# Whole-cell proteome of Chlamydomonas reinhardtii strain CC-4533 (1 to 279 of 1958)

Whole cells of the green alga Chlamydomonas reinhardtii strain CC-4533 were lysed and their proteins measured. CC-4533 is the background strain of a large insertional mutant library. The cells were grown photoheterotrophically on acetate-containing TAP medium under a light:dark cycle, so they both photosynthesize and use an external carbon source.

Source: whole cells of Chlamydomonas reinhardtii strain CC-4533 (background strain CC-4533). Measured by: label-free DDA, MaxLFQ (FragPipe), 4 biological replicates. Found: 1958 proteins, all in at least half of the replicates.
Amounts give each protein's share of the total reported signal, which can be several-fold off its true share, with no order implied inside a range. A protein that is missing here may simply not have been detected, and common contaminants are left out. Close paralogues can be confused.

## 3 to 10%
  LHCBM1, Light-harvesting Chlorophyll a/b binding protein of LHCII aka Cre01.g066917_4532.1
  LHCBM8, Light-harvesting Chlorophyll a/b binding protein of LHCII aka Cre06.g284250_4532.1

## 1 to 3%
  EEF1A3, Putative eukaryotic translation initiation factor 1 alpha aka Cre06.g263450_4532.1
  Lhcb4, Chlorophyll a-b binding protein CP29
  LHCB5, Light-harvesting minor chlorophyll a/b binding protein of photosystem II aka Cre16.g673650_4532.1
  LHCBM3, Light-harvesting complex II chlorophyll a/b binding protein M3 aka Cre04.g232104_4532.1
  psbB, photosystem II P680 chlorophyll A apoprotein
  psbC, photosystem II 43 kDa protein
  psbD, photosystem II protein D2
  psbE, cytochrome b559 alpha subunit
  PSBO1, Photosystem II Oxygen Evolution Enhancer protein 1 aka Cre09.g396213_4532.1
  PSBP, Oxygen-evolving enhancer protein 2, chloroplastic
  PSBQ, Oxygen-evolving enhancer protein 3, chloroplastic
  PSBR, Photosystem II protein PSBR, chloroplastic
  rbcL, RuBisCO large subunit
  RBCS2, Ribulose bisphosphate carboxylase small subunit, chloroplastic 2

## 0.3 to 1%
  AAA1, Plastidic ADP/ATP translocase aka Cre08.g358526_4532.1
  ABT, ADP,ATP carrier protein
  ACH1, Aconitate hydratase aka Cre01.g042750_4532.1
  ALDCHL, Fructose-bisphosphate aldolase 1, chloroplastic
  ATP1A, Mitochondrial F1F0 ATP synthase alpha subunit aka Cre02.g116750.t1.1
  atpA, ATP synthase CF1 alpha chain
  atpB, ATPase beta chain
  COP21, Chlamyopsin 1 aka Cre01.g002500_4532.1
  H4-I, Histone H4
  HAV2, Histone H2A variant aka Cre13.g567700.t1.2
  HBV1, Histone H2B variant aka Cre01.g062172_4532.1
  HTR13, Histone H3
  ICL1, Isocitrate lyase aka Cre06.g282800_4532.1
  LHCA1, light-harvesting protein of photosystem I aka Cre06.g283050.t1.2
  LHCA5, Light-harvesting protein 5 of photosystem I aka Cre10.g425900_4532.1
  LHCA6, Light-harvesting protein of photosystem I
  LHCA7, Light-harvesting protein of photosystem I aka Cre16.g687900_4532.1
  LHCA8, Light-harvesting protein of photosystem I aka Cre06.g272650_4532.1
  LHCA9, Light-harvesting protein of photosystem I aka Cre07.g344950_4532.1
  LHCBM2, Light-harvesting protein of photosystem II aka Cre12.g548400.t1.2
  LHCBM4, Light-harvesting Chlorophyll a/b binding protein of LHCII
  LHCBM5, Light-harvesting Chlorophyll a/b binding protein of LHCII aka Cre03.g156900_4532.1
  MDN1, NAD-dependent malate dehydrogenase 1 chloroplastic aka Cre03.g194850.t1.2
  METM, S-adenosylmethionine synthase
  POC8, -14-3-3 protein aka Cre06.g257500_4532.1
  psaA_exon1, photosystem I P700 apoprotein A1 transpliced exon 1 of 3
  psaA_exon3, photosystem I P700 apoprotein A1 transpliced exon 3 of 3
  psaB, photosystem I P700 apoprotein A2
  psaD, Photosystem I reaction center subunit II, chloroplastic
  PSAF, Photosystem I reaction center subunit III, chloroplastic
  PSAG, Photosystem I reaction center subunit V, chloroplastic
  PSAH, Photosystem I reaction center subunit VI, chloroplastic
  PSAN1, Photosystem I reaction center subunit N aka Cre02.g082500.t1.1
  psbA, photosystem II protein D1
  RPL4, Ribosomal protein L4
  RPLP2, Acidic ribosomal protein P2 aka Cre02.g143050_4532.1
  RPP0, Acidic ribosomal protein P0 Ribosomal protein L10 aka Cre12.g520500.t1.1
  SAH1, S-Adenosyl homocysteine hydrolase aka Cre03.g204250_4532.2
  TUBA1, Tubulin alpha-1 chain
  TUBB1, Tubulin beta-1/beta-2 chain
  tufA, elongation factor 1-alpha

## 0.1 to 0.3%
  AAI1, Acetohydroxy acid isomeroreductase aka Cre10.g434750_4532.1
  ACP2, Acyl-carrier protein 2 aka Cre13.g577100_4532.1
  ACS3, Acetyl-CoA synthetase/ligase aka Cre07.g353450_4532.5
  ASA9, Mitochondrial F1F0 ATP synthase associated protein 9
  ATP2, ATP synthase subunit beta, mitochondrial
  ATPC, ATP synthase gamma chain, chloroplastic
  ATPD, ATP synthase delta chain, chloroplastic
  atpE, ATP synthase epsilon chain
  atpF, ATP synthase CF0 B subunit
  ATPF2, ATP synthase subunit b', chloroplastic
  CGLD37, glycine-rich RNA-binding protein aka Cre09.g392350_4532.2
  CHLREDRAFT_126059, Small ribosomal subunit protein uS2
  CHLREDRAFT_168484, Small ribosomal subunit protein eS1
  CHLRE_02g093650v5, Uncharacterized protein
  CHLRE_03g195388v5, Uncharacterized protein
  CHLRE_05g234637v5, Uncharacterized protein
  CHLRE_06g263250v5, Uncharacterized protein
  CHLRE_09g394436v5, H(+)-exporting diphosphatase
  CHLRE_11g467578v5, Ribosomal eL28/Mak16 domain-containing protein
  CHLRE_13g573351v5, Small ribosomal subunit protein uS9c
  CHLRE_13g573400v5, Uncharacterized protein
  CHLRE_13g604650v5, Peptidase M24 domain-containing protein
  CHLRE_16g660150v5, Small ribosomal subunit protein uS10 domain-containing protein
  CHLRE_16g672650v5, Mitochondrial substrate carrier protein
  COX90, Mitochondrial cytochrome c oxidase subunit aka Cre16.g691850.t1.2
  Cre14.g801627_4532.3, __uncharacterized protein__
  CYC1, Cytochrome c
  CYN19-2, Cyclophilin 19-2 aka Cre01.g002300.t1.2
  DII4, Actin
  EF3, Elongation Factor 3 and ABC transporter aka Cre04.g222700_4532.1
  EFG2, Ribosomal protein S5/Elongation Factor G/III/V family protein aka Cre12.g516200.t1.2
  EIF4A, Eukaryotic initiation factor 4A
  ENO1, Enolase aka Cre12.g513200_4532.1
  ENR1, Enoyl-ACP reductase aka Cre06.g294950.t1.1
  EPYC1, Low-CO2-inducible protein 5 aka Cre10.g436550_4532.1
  FAP103, Flagellar Associated Protein 103 aka Cre16.g650550.t2.1
  FAP24, Flagellar Associated Protein 24 aka Cre02.g081050.t1.2
  FAP303, Flagellar Associated Protein 303
  FKB53, Peptidyl-prolyl cis-trans isomerase FKBP-type aka Cre14.g616100_4532.1
  FNR1, Ferredoxin-NADP reductase chloroplast aka Cre11.g476750_4532.1
  FSD1, Fe superoxide dismutase aka Cre10.g436050_4532.1
  GAP1, Glyceraldehyde 3-phosphate dehydrogenase GAPC chloroplastic aka Cre12.g485150.t1.2
  GAPA, Glyceraldehyde-3-phosphate dehydrogenase A, chloroplastic
  GBLP, Small ribosomal subunit protein RACK1
  GBP1, G-strand telomere DNA binding protein aka Cre01.g032300.t1.2
  GLN1, Glutamine synthetase
  GLN2, Glutamine synthetase aka Cre12.g530650_4532.1
  HSP70A, Heat shock protein 70A aka Cre08.g372100.t1.2
  HSP70B, Heat shock protein 70B
  KAS1, -3-ketoacyl-CoA-synthase component of plastidic multimeric fatty acid synthase aka Cre11.g467723_4532.1
  LCIB1, Low-CO2-inducible protein B aka Cre10.g452800.t1.2
  LCIC1, Low-CO2 inducible protein C aka Cre06.g307500_4532.1
  LHCA2, Light-harvesting protein of photosystem I aka Cre12.g508750_4532.1
  LHCA3, light-harvesting chlorophyll-a/b protein of photosystem I (Type III) aka Cre11.g467573_4532.1
  LHCA4, light-harvesting protein of photosystem I
  MAS1, Malate synthase
  MDY4, Malate dehydrogenase 4
  METE, Cobalamin-dependent methionine synthase
  petA, apocytochrome f precursor
  petB, cytochrome b6
  petC, Cytochrome b6-f complex iron-sulfur subunit, chloroplastic
  petD, cytochrome b6/f complex subunit 4
  PETE, Plastocyanin, chloroplastic
  PETO, Cytochrome b6-f complex subunit petO, chloroplastic
  PFL1, Pyruvate-formate lyase
  PGK1, Phosphoglycerate kinase chloroplast precursor aka Cre11.g467770_4532.1
  PHT3A, Mitochondrial phosphate carrier protein
  POC14, 14-3-3-like protein
  PORA, Protochlorophyllide reductase, chloroplastic
  PRPL7, Chloroplast ribosomal protein L7/L12 aka Cre13.g581650_4532.1
  PRX1, -2-cys Peroxiredoxin aka Cre06.g257601_4532.1
  PRX2, -2-cys Peroxiredoxin aka Cre02.g114600_4532.1
  PSAE, Photosystem I reaction center subunit IV, chloroplastic
  PSB27, conserved expressed protein involved in PSII biogenesis aka Cre05.g243800.t1.2
  psbF, photosystem II reaction center subunit VI
  PSBW1, Photosystem II reaction center W protein chloroplastic
  RAN1, Ran-like small GTPase aka Cre03.g191050_4532.1
  RPL10, Cytosolic 80S ribosomal protein L10 aka Cre09.g388200.t1.1
  RPL10A, Cytosolic 80S ribosomal protein L10a aka Cre02.g101350.t1.2
  RPL11, Cytosolic 80S ribosomal protein L11 aka Cre01.g027000.t1.2
  RPL12, Cytosolic 80S ribosomal protein L12 aka Cre12.g528750.t1.2
  RPL13, Cytosolic 80S ribosomal protein L12 aka Cre14.g630100_4532.1
  RPL13A, Cytosolic 80S ribosomal protein L13a
  RPL14, Cytosolic 80S ribosomal protein L14 aka Cre17.g701200_4532.1
  RPL18, Cytosolic 80S ribosomal protein L18 aka Cre12.g512600.t1.2
  RPL18A, Cytosolic 80S ribosomal protein L18a aka Cre01.g047750_4532.1
  RPL19, Cytosolic 80S ribosomal protein L19 aka Cre02.g075700.t1.2
  RPL21, Cytosolic 80S ribosomal protein L21
  RPL22, Cytosolic 80S ribosomal protein L22 aka Cre07.g357850.t1.2
  RPL23, Cytosolic 80S ribosomal protein L23 aka Cre04.g211800.t1.2
  RPL23A, Cytosolic 80S ribosomal protein L23a aka Cre06.g282500_4532.1
  RPL24, Cytosolic 80S ribosomal protein L4
  RPL27, Cytosolic 80S ribosomal protein L27 aka Cre17.g701650.t1.2
  RPL27A, Cytosolic 80S ribosomal protein L27a aka Cre02.g115200.t1.2
  RPL3, Cytosolic 80S ribosomal protein L3
  RPL30, Cytosolic 80S ribosomal protein L30
  RPL34, Cytosolic 80S ribosomal protein L34 aka Cre16.g661050_4532.1
  RPL35, Cytosolic 80S ribosomal protein L35
  RPL36, Cytosolic 80S ribosomal protein L36 aka Cre12.g484050.t1.2
  RPL5, Cytosolic 80S ribosomal protein L5 aka Cre14.g621450_4532.1
  RPL6, Cytosolic 80S ribosomal protein L6 aka Cre01.g011000.t1.2
  RPL7, Cytosolic 80S ribosomal protein L7 aka Cre12.g537800_4532.2
  RPL7A, Cytosolic 80S ribosomal protein L7a
  RPL8, Cytosolic 80S ribosomal protein L8
  RPL9, Cytosolic 80S ribosomal protein L9
  RPS10, Cytosolic 80S ribosomal protein S10
  RPS11, Cytosolic 80S ribosomal protein S11 aka Cre12.g514500_4532.1
  RPS13, Cytosolic 80S ribosomal protein S13 aka Cre07.g331900.t1.2
  RPS14, Small ribosomal subunit protein uS11
  RPS15, Cytosolic 80S ribosomal protein S15 aka Cre08.g360900.t1.2
  RPS17, Cytosolic 80S ribosomal protein S17 aka Cre12.g498250.t1.2
  RPS18, Cytosolic 80S ribosomal protein S18 aka Cre06.g272950.t1.1
  RPS19, Cytosolic 80S ribosomal protein S19 aka Cre02.g106600_4532.1
  RPS2, Cytosolic 80S ribosomal protein S2
  RPS24, Cytosolic 80S ribosomal protein S24 aka Cre10.g456200.t1.2
  RPS25, Cytosolic 80S ribosomal protein S25 aka Cre08.g382500_4532.1
  RPS26, Cytosolic 80S ribosomal protein S26 aka Cre16.g682300.t1.2
  RPS29, Cytosolic 80S ribosomal protein S29 aka Cre08.g358556.t1.1
  RPS3, Cytosolic 80S ribosomal protein S3
  RPS4, Cytosolic 80S ribosomal protein S4 aka Cre06.g308250.t1.2
  RPS5, Cytosolic 80S ribosomal protein S5 aka Cre06.g290950_4532.1
  RPS6, Cytosolic 80S ribosomal protein S6 aka Cre09.g400650.t1.2
  RPS7, Cytosolic 80S ribosomal protein S7 aka Cre12.g498900.t1.2
  RPS8, Cytosolic 80S ribosomal protein S8 aka Cre06.g272800.t1.2
  RPS9, Cytosolic 80S ribosomal protein S9 aka Cre08.g359750.t1.2
  TRK1, Transketolase aka Cre02.g080200_4532.1
  UBQ2, Bi-ubiquitin aka Cre09.g396400.t1.2
  ULP1, __uncharacterized protein__ aka Cre01.g051500.t1.2
  VDAC1, Voltage-dependent anion-selective channel protein aka Cre01.g013700.t2.1
  VDAC2, Voltage-dependent anion-selective channel protein aka Cre05.g241950_4532.1
  VIG1, Vasa-intronic gene homolog aka Cre09.g393358.t1.1

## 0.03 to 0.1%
  AAD1, Acetohydroxyacid dehydratase aka Cre03.g206600.t1.2
  APE2, Triose-phosphate transporter aka Cre01.g045550.t1.2
  ASA1, Mitochondrial F1F0 ATP synthase associated protein 1 aka Cre07.g340350_4532.1
  ASA2, Mitochondrial F1F0 ATP synthase associated protein 2 aka Cre09.g415550.t1.2
  ASA3, Mitochondrial F1F0 ATP synthase associated protein 3 aka Cre07.g338050.t1.2
  ASA4, Mitochondrial F1F0 ATP synthase associated protein 4 aka Cre13.g581600.t1.2
  ASA6, Mitochondrial F1F0 ATP synthase associated protein 6
  ASA7, Mitochondrial F1F0 ATP synthase associated protein 7
  ASD1, Aspartate semialdehyde dehydrogenase aka Cre09.g389689.t1.1
  ATP3, Mitochondrial F1F0 ATP synthase gamma subunit
  atpI, ATPase IV subunit
  ATPVA1, Vacuolar ATP synthase subunit A aka Cre10.g461050.t1.2
  CAH4, Mitochondrial carbonic anhydrase beta type aka Cre05.g248400_4532.1
  CARB1, Biotin carboxylase (ACCase complex) aka Cre08.g359350.t1.2
  CAT1, Mono-functional catalase aka Cre09.g417150.t1.2
  CHLI1, Magnesium chelatase subunit I isoform 1 aka Cre06.g306300.t1.2
  CHLRE_01g050950v5, Geranylgeranyl diphosphate reductase, chloroplastic
  CHLRE_06g261450v5, High mobility group protein
  CHLRE_07g344550v5, Phosphoglycerate dehydrogenase
  CHLRE_11g481126v5, Oxidoreductase FAD/NAD(P)-binding domain-containing protein
  CLPC1, ClpC chaperone Hsp100 family
  COX2B, Mitochondrial cytochrome c oxidase subunit II protein IIb of split subunit aka Cre01.g049500_4532.1
  COX5C, Mitochondrial cytochrome c oxidase 11 kD subunit aka Cre03.g157700_4532.1
  CPN20, Chaperonin 20 aka Cre08.g358562.t1.1
  CPN60A, Chaperonin 60A
  CPN60B2, Chaperonin 60B2 aka Cre07.g339150_4532.1
  CYN20-3, Cyclophilin 20-3 aka Cre12.g495951.t1.1
  CYN38, Peptidyl-prolyl cis-trans isomerase cyclophilin-type aka Cre03.g189800_4532.1
  FAP162, Flagellar Associated Protein 162 aka Cre05.g233050.t1.2
  FAP332, Flagellar Associated Protein 332 aka Cre02.g142687_4532.1
  FAP340, Flagellar Associated Protein 340
  FAP355, Histone-like Flagellar Associated protein aka Cre06.g285401.t1.1
  FAP357, GAL4 DNA-binding enhancer protein 2 aka Cre15.g635600.t1.2
  FKB16B, Peptidyl-prolyl cis-trans isomerase FKBP-type aka Cre16.g675550_4532.4
  FMG1A, Flagella Membrane Glycoprotein 1A aka Cre18.g750047_4532.1
  FTSH2, membrane AAA-metalloprotease chloroplast
  HBD1, -3-hydroxybutyrate dehydrogenase aka Cre12.g495850_4532.1
  IDH2, Isocitrate dehydrogenase NAD-dependent
  KAR1, -3-oxoacy-[acyl-carrier-protein] reductase aka Cre03.g172000_4532.1
  MDH5, NADP-Malate Dehydrogenase aka Cre09.g410700_4532.1
  NIP1, NaCl-inducible protein
  NOP1, Nucleolar protein Component of C/D snoRNPs aka Cre02.g077300_4532.1
  OGD2, Dihydrolipoamide succinyltransferase oxoglutarate dehydrogenase E2 component aka Cre07.g343700.t1.2
  OMT2, Oxoglutarate:malate antiporter aka Cre17.g713200_4532.1
  PBGD1, Porphobilinogen deaminase aka Cre16.g663900.t1.2
  PCK1, Phosphoenolpyruvate carboxykinase aka Cre02.g141400_4532.1
  PGRL1, Proton-gradient related-like aka Cre07.g340200_4532.1
  PHC15, Pherophorin-chlamydomonas homolog 15
  PHOA2, Starch phosphorylase aka Cre07.g336950_4532.1
  ppa1, Soluble inorganic pyrophosphatase 1, chloroplastic
  PRPL1, Chloroplast ribosomal protein L1
  PRPL11, Chloroplast ribosomal protein L11 aka Cre10.g423650.t1.2
  PRPL15, Chloroplast ribosomal protein L15 aka Cre14.g612450_4532.1
  PRPL17, Chloroplast ribosomal protein L17 aka Cre02.g108850_4532.1
  PRPL19, Chloroplast ribosomal protein L19 aka Cre17.g734450.t1.2
  PRPL3, Large ribosomal subunit protein uL3c
  PRPL9, Chloroplast ribosomal protein L9
  PRPS16, Chloroplast ribosomal protein S16 aka Cre12.g494450.t1.2
  PRPS17, Chloroplast ribosomal protein S17 aka Cre02.g118950_4532.1
  PRPS20, Chloroplast ribosomal protein S2 aka Cre12.g494750_4532.1
  PRPS5, Chloroplast Ribosomal Protein S5 aka Cre16.g659950.t1.1
  psaC, photosystem I iron-sulfur center
  psbH, photosystem II reaction center protein H
  PSRP1, Plastid-specific ribosomal protein 1 aka Cre05.g237450_4532.2
  PSRP3, Plastid-specific ribosomal protein 3 aka Cre02.g083950_4532.1
  QCR1, Ubiquinol:cytochrome c oxidoreductase 50 kDa core 1 subunit aka Cre12.g523850.t1.2
  QCR2, Mitochondrial processing peptidase alpha subunit and Complex III Core II subunit aka Cre12.g509750_4532.1
  RB38, Chloroplast-targeted RNA-binding protein
  RB60, Protein disulfide isomerase 1
  rpl14, -50S ribosomal protein L14
  RPL15, Cytosolic 80S ribosomal protein L15
  RPL17, Cytosolic 80S ribosomal protein L17 aka Cre13.g568900_4532.1
  RPL26, Cytosolic 80S ribosomal protein L26 aka Cre01.g040000_4532.1
  RPL32, Cytosolic 80S ribosomal protein L32 aka Cre06.g289550.t1.2
  RPL35A, Cytosolic 80S ribosomal protein L35a aka Cre10.g459250_4532.1
  RPL38, Ribosomal protein L38 aka Cre07.g325746_4532.1
  rps2, -30S ribosomal protein S2
  RPS27E1, Cytosolic 80S ribosomal protein S27 isoform A aka Cre12.g529400.t1.2
  RPS28, Cytosolic 80S ribosomal protein S28
  rps3, -30S ribosomal protein S3
  rps4, -30S ribosomal protein S4
  rps7, -30S ribosomal protein S7
  SDH1, Succinate dehydrogenase flavoprotein subunit aka Cre14.g619133.t1.1
  SDH2, Iron-sulfur subunit of mitochondrial succinate dehydrogenase aka Cre06.g264200.t1.2
  SEBP1, Sedoheptulose-1 7-bisphosphatase
  TAL1, Transaldolase aka Cre01.g032650.t2.1
  TEF14, Thylakoid lumenal protein aka Cre06.g256250_4532.1
  TEF8, TPM domain-containing protein
  THS1, Threonine synthase aka Cre10.g451900.t1.1
  TPIC1, Triose phosphate isomerase chloroplast precursor aka Cre01.g029300.t1.2
  UPT1, UDP-Arabinosyl mutase. . aka Cre13.g565800.t1.2

Light-harvesting chlorophyll a/b-binding proteins, photosystem I and II subunits and both Rubisco subunits dominate the list, as expected for a green alga full of thylakoid membranes. Isocitrate lyase ranks high, which fits growth on acetate, since it is a key enzyme of the glyoxylate cycle through which acetate is assimilated.